Title: Acta2, Actin, aortic smooth muscle, Mus musculus

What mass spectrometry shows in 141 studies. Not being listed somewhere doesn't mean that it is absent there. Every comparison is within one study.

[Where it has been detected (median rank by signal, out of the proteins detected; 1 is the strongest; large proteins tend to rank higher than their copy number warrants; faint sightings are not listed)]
  kidney glomerulus	#1 of 8800 (1 study)
  colon (Mus musculus with Citrobacter rodentium)	#2 of 4700 (1 study)
  intestinal smooth muscle	#1 of 960 (1 study)
  colon	#2 of 3200 (9 studies, middle half 1 to 3)
  circle of Willis	#3 of 4000 (1 study)
  aorta	#2 of 1700 (4 studies, 1 to 7)
  GT1-7 cells	#3 of 3700 (1 study)
  aortic arch	#2 of 1900 (2 studies, 2 to 3)
  thoracic aorta	#4 of 4400 (2 studies, 2 to 6)
  sublingual gland	#5 of 3900 (1 study)
  embryonic heart ventricle	#2 of 500 (1 study)
  cecum	#6 of 4200 (1 study)
  submandibular gland	#8 of 3900 (1 study)
  stomach	#14 of 7700 (1 study)
  skin	#8 of 2300 (2 studies, 2 to 15)
  cerebral microvessels	#10 of 2300 (1 study)
  olfactory bulb	#12 of 2800 (1 study)
  middle cerebral artery	#8 of 1100 (1 study)
  glomerulus	#20 of 6300 (3 studies, 4 to 45)
  intestinal crypt (Paneth cell-enriched)	#8 of 1000 (1 study)
  distal colon	#21 of 6000 (1 study)
  intestinal villus	#11 of 1000 (1 study)
  gonadal white adipocytes	#31 of 7600 (1 study)
  pluripotent stem cells	#30 of 7000 (1 study)
  quadriceps muscle	#24 of 4000 (1 study)
  small mesenteric artery	#15 of 1100 (1 study)
  tendon	#25 of 2300 (1 study)
  hippocampal graft (Homo sapiens with Mus musculus)	#57 of 7600 (1 study)
  TtT/GF cells	#32 of 2000 (1 study)
  embryonic fibroblasts	#51 of 5000 (13 studies, middle half 20 to 220)
  leukemia stem cells	#60 of 6100 (2 studies, 37 to 84)
  ovary	#67 of 6900 (2 studies, 21 to 110)
  proximal colon	#63 of 5900 (1 study)
  glomeruli	#89 of 9700 (1 study)
  cortical GFP-negative cells	#57 of 3900 (2 studies, 8 to 110)
  ileum	#69 of 3600 (2 studies, 61 to 77)
  astrocytes	#110 of 6800 (2 studies, 12 to 210)
  seminal vesicle	#39 of 560 (1 study)
  small intestine epithelium	#120 of 4900 (1 study)
  ileum (Mus musculus with Schistosoma mansoni)	#80 of 1100 (1 study)
  pulmonary artery smooth muscle cells	#120 of 2200 (1 study)
  kidney tubules	#200 of 5600 (1 study)
  fibroblasts	#240 of 7900 (1 study)
  Pfa1 embryonic fibroblasts	#150 of 2800 (1 study)
  triceps brachii muscle	#140 of 2000 (1 study)
  hepatocellular carcinoma tumor	#110 of 1100 (1 study)
  alveolar type 2 cells	#200 of 3700 (1 study)
  blood plasma (Mus musculus with Candida albicans)	#81 of 450 (1 study)
  primary myoblasts	#300 of 6000 (1 study)
  spinal cord	#350 of 5400 (2 studies, 69 to 640)
  lacrimal gland	#200 of 1500 (1 study)
  muscle	#160 of 840 (1 study)
  colon epithelial cells	#460 of 6800 (3 studies, 160 to 1500)
  brown adipose tissue	#440 of 4700 (4 studies, 38 to 2000)
  blood basophils	#410 of 3700 (1 study)
  CLU177 cells	#480 of 4100 (1 study)
  blood plasma	#310 of 800 (6 studies, 150 to 550)
  extensor digitorum longus muscle	#500 of 1600 (1 study)
  reticulocytes	#690 of 2500 (1 study)
  hepatoma cells	#1300 of 8600 (1 study)
  kidney (Mus musculus with Mouse kidney parvovirus)	#680 of 2100 (1 study)
  bone marrow inflammatory monocytes	#1500 of 6700 (1 study)
  sperm	#1300 of 4600 (2 studies, 140 to 2400)
  flexor digitorum brevis muscle	#940 of 1700 (1 study)
  cardiac endothelial cells	#1400 of 2100 (1 study)
  somites	#2700 of 7500 (1 study)
  anterior presomitic mesoderm	#3100 of 7500 (1 study)
  posterior presomitic mesoderm	#3300 of 7400 (1 study)
  thalamus	#4100 of 8800 (1 study)
  cortical astrocytes	#3800 of 6500 (1 study)

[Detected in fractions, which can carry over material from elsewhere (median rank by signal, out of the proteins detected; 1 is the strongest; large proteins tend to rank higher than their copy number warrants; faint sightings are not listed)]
  prostate dorsolateral lobe, extracellular matrix	#2 of 1200 (1 study)
  lung, extracellular vesicles	#3 of 2600 (1 study)
  cultured cancer cell lines, extracellular vesicles	#3 of 1400 (1 study)
  embryonic fibroblasts, cytoplasm	#6 of 2000 (1 study)
  urinary bladder, integral membranes	#7 of 1800 (1 study)
  E0771 LM2 cells, plasma membrane	#16 of 3300 (1 study)
  Melan-A cells, extracellular vesicles	#9 of 830 (1 study)
  B16-F10 cells, extracellular vesicles	#13 of 1300 (1 study)
  skeletal muscle, integral membranes	#13 of 1100 (1 study)
  liver, decellularized extracellular matrix	#7 of 140 (1 study)
  liver, membranes	#43 of 3500 (1 study)
  brain endothelial cells, culture medium	#36 of 2000 (1 study)
  pancreatic stellate cells, culture medium	#14 of 260 (1 study)
  GT1-7 cells, mitochondria	#57 of 3400 (1 study)
  gastrocnemius muscle, soluble fraction	#88 of 4300 (1 study)
  heart, decellularized extracellular matrix	#92 of 2600 (1 study)
  hepatic stellate cells, membranes	#150 of 3900 (1 study)
  dermal fibroblasts, extracellular matrix	#29 of 110 (1 study)
  heart, integral membranes	#94 of 1100 (1 study)
  brain, mitochondria	#170 of 2400 (1 study)
  brain, mitochondrial-derived vesicles	#72 of 330 (1 study)
  dermal fibroblasts, culture medium	#93 of 510 (1 study)
  kidney tubular epithelial cells, mitochondria	#150 of 1400 (1 study)
  spleen, integral membranes	#220 of 2200 (1 study)
  pluripotent stem cells, chromatin	#370 of 5600 (1 study)
  intestine, integral membranes	#230 of 1900 (1 study)
  small intestine, extracellular vesicles	#170 of 900 (1 study)
  prefrontal cortex, synaptic membranes	#340 of 3100 (1 study)
  triceps brachii muscle, myofibrillar fraction	#130 of 460 (1 study)
  embryonic fibroblasts, membranes	#380 of 3700 (1 study)
  cerebellum, synaptic membranes	#380 of 3000 (1 study)
  liver, cytoplasm	#590 of 6600 (1 study)
  SCLC cells, extracellular vesicles	#350 of 2300 (1 study)
  lung, integral membranes	#430 of 2200 (1 study)
  testis, 80S ribosomes	#400 of 1400 (1 study)
  primary myoblasts, cytoplasm	#780 of 3800 (1 study)
  retina, membranes	#960 of 4200 (1 study)
  hepatic stellate cells, cytosol	#920 of 3100 (1 study)

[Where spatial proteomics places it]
  cytoplasm	liver

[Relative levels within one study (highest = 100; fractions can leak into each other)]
  intestinal smooth muscle 100, intestinal crypt (Paneth cell-enriched) 9, intestinal villus 7
  fractions of 4T1 cells: small extracellular vesicles 100, blebbisomes 61, motile vesicles 36, large extracellular vesicles 25, down to 2800 g pellet 17

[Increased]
  low-quality vs standard-quality feeder layer, medium at 6 h, in conditioned medium of lethally irradiated mouse 3T3-J2 fibroblast feeder cells: 1.6× (n=3)
  MYCi361 vs untreated, both activated, in primary B cells from mouse lymph nodes: 1.6× (n=3)
  Candida albicans infection vs naive, in wild-type mice, in blood plasma of C57BL/6J wild-type mice: 3.5× (n=6)
  yeast infection (72 h) vs naive, in wild-type mice, in blood plasma of 8-week-old C57BL/6J wild-type mice: 3.5× (n=6)
  5 days after Trypanosoma brucei brucei infection vs before infection, in haptoglobin-knockout mice, in blood plasma of haptoglobin-knockout mice: 1.8× (n=4)
  Zbed6 knockout vs wild type, in C2C12 mouse myoblast cells: 3.4×
  Ctu1 knockout vs control, both DMSO, in mouse EPP2 pancreatic cancer cells with doxycycline-induced Cas9: 4.2× (n=5)
  Elp3 knockout vs control, both DMSO, in mouse EPP2 pancreatic cancer cells with doxycycline-induced Cas9: 4× (n=5)
  50 nM rapamycin (40 h) vs DMSO in control cells, in mouse EPP2 pancreatic cancer cells with doxycycline-induced Cas9: 3.7× (n=5)
  Ctu1 knockout vs control, both with 50 nM rapamycin, in mouse EPP2 pancreatic cancer cells with doxycycline-induced Cas9: 2.7× (n=5)
  50 nM rapamycin (40 h) vs DMSO in Ctu1 knockout cells, in mouse EPP2 pancreatic cancer cells with doxycycline-induced Cas9: 2.6× (n=5)
  Pkp2 conditional knockout vs control, in right ventricle of mice: 1.5× (n=5)

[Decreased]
  angiotensin II infusion vs saline, in aorta segments of adult male Ldlr-/- mice: 2.3× (n=48)
  high-fat diet vs regular chow diet, 6 months, in aorta of Ldlr-deficient mice: 2.1× (n=4)
  activated vs naive, in primary B cells from mouse lymph nodes: 1.7× (n=3)
  anti-CD40 + IL-4 (40 h) vs naive, in B cells purified from lymph nodes of adult C57BL/6 mice: 1.5× (n=3)
  anti-IgM + IL-4 (40 h) vs naive, in B cells purified from lymph nodes of adult C57BL/6 mice: 1.8× (n=3)
  DSS colitis day 10 vs healthy, in decellularized extracellular matrix of colon from mice: 1.5× (n=5)
  wild-type Citrobacter rodentium infection vs uninfected, in intestinal epithelial cells isolated from the colon of mice: 1.7× (n=2)
  Coxiella burnetii infection vs uninfected, in extracellular vesicles from J774 mouse macrophage cultures: 1.9×

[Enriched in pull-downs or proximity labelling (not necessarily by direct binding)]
  Nex-TurboID vs wild type without TurboID, in streptavidin pull-downs of biotinylated proteins from brain of adult mice: 2.1× (n=3)

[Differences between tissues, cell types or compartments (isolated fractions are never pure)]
  brain capillary fraction vs whole brain lysate, in Mus musculus: 3.6× higher (n=4)
  GFP-positive interneurons vs GFP-negative cells, both from sham mice, in Mus musculus: 1.6× lower (n=6)
  GFP-positive interneurons vs GFP-negative cells, both sham, in Mus musculus: 4.9× lower (n=6)
  crypt region (Paneth cell-enriched) vs smooth muscle, in laser-capture microdissected regions of mouse small intestine: 10× lower (n=3)